Sus scrofa CCZ1 – Vacuolar fusion protein CCZ1 homolog

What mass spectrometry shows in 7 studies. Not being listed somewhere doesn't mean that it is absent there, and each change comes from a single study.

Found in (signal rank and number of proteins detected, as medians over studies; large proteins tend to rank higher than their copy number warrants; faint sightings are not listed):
* heart left ventricle [no. 1700 of 3500 (1 study)]
* caudate nucleus [no. 2600 of 5100 (1 study)]
* cerebral cortex [no. 2600 of 4600 (1 study)]
* endometrium [no. 3000 of 5100 (1 study)]
* pancreas [no. 3700 of 6900 (1 study)]
* lung [no. 3800 of 6100 (1 study)]
* anterior pituitary cells [no. 4300 of 6400 (1 study)]
* pancreatic ductal organoids [no. 5400 of 8300 (1 study)]